Title: Glycine max LOC100811690 (AB hydrolase-1 domain-containing protein)

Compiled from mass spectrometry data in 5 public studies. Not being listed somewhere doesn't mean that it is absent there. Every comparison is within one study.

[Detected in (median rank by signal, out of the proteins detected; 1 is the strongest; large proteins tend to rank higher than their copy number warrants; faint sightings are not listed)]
alternative protein food — #940 of 4300 (1 study)
root — #1200 of 5500 (1 study)
leaf — #1200 of 4500 (2 studies, 640 to 1800)
radicle — #2000 of 3100 (1 study)